**Bos taurus Phospholipid transfer protein (PLTP) [Q58DL9]**

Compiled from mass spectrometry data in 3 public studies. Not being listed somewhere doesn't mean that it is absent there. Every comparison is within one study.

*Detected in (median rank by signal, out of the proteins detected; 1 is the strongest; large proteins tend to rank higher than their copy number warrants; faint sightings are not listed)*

• vitreous humor | no. 250 of 1200 (1 study)
• embryo | no. 1200 of 1700 (1 study)

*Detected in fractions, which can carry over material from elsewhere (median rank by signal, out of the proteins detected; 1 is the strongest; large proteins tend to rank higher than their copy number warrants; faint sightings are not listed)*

• blood serum, filter-retained particles | no. 25 of 1100 (1 study)
• vitreous humor, extracellular vesicles | no. 90 of 970 (1 study)